**EPHB2 – EPH receptor B2, Chlorocebus sabaeus**

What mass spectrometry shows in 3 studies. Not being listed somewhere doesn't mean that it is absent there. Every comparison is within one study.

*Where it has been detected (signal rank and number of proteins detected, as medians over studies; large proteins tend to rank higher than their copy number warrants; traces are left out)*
Vero E6 cells (Chlorocebus sabaeus with Severe acute respiratory syndrome coronavirus 2) [no. 2200 of 5200 (2 studies, 2000 to 2500)]
Vero E6 cells [no. 2500 of 5100 (2 studies, 2200 to 2700)]
COS-7 cells [no. 3200 of 7900 (1 study)]